Title: CD74-Ntrk1 – Tyrosine-protein kinase receptor in Homo sapiens

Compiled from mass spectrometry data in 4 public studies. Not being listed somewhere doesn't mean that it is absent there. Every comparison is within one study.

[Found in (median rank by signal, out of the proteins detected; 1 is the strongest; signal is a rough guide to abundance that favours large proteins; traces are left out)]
macrophages — #550 of 3900 (1 study)
craniopharyngioma — #950 of 5300 (1 study)
neutrophils — #1600 of 2500 (1 study)
AML cells — #3300 of 5700 (1 study)